== Chlorocebus sabaeus Thyroid hormone receptor interactor 12 (TRIP12) ==

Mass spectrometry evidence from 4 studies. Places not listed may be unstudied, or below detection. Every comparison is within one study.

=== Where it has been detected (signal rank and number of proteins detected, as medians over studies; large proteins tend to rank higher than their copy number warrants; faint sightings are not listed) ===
Vero E6 cells (Chlorocebus sabaeus with Severe acute respiratory syndrome coronavirus 2)	rank 750 of 4400 (3 studies, 740 to 1800)
Vero E6 cells	rank 880 of 5100 (2 studies, 760 to 1000)
COS-7 cells	rank 1100 of 7900 (1 study)